**Sus scrofa Pleckstrin homology domain containing A5 (PLEKHA5)**

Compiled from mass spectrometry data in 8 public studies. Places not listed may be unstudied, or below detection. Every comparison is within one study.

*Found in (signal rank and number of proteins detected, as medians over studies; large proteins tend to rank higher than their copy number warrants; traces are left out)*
• endometrium; no. 1500 of 5100 (1 study)
• jejunum; no. 1700 of 3500 (1 study)
• duodenum; no. 1800 of 3500 (1 study)
• anterior pituitary cells; no. 2600 of 6400 (1 study)
• cecum; no. 2100 of 3500 (1 study)
• lung; no. 2500 of 4600 (1 study)
• caudate nucleus; no. 3000 of 5100 (1 study)
• pancreas; no. 3600 of 6500 (2 studies, 3500 to 3700)
• pancreatic ductal organoids; no. 4200 of 8300 (1 study)